Title: Serpin peptidase inhibitor, clade A (alpha-1 antiproteinase, antitrypsin), member 7 (serpina7) in Danio rerio

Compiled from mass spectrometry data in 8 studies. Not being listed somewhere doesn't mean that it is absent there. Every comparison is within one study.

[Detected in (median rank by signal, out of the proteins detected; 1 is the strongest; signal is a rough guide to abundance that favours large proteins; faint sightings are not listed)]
• eye  #230 of 2700 (1 study)
• gastrointestinal tract  #420 of 1700 (1 study)
• heart atrium  #300 of 830 (1 study)
• liver  #960 of 5200 (1 study)
• atrium  #1300 of 5300 (1 study)
• testis  #590 of 1100 (1 study)
• sperm  #1900 of 4700 (1 study)
• ventricle  #2000 of 5000 (1 study)
• larva  #3200 of 6000 (1 study)

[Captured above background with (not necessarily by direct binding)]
• BONCAT (DBCO-agarose click) pull-downs from whole zebrafish larvae; AHA-labeled (4 mM, 48 h) vs unlabeled control: 37× (n=3)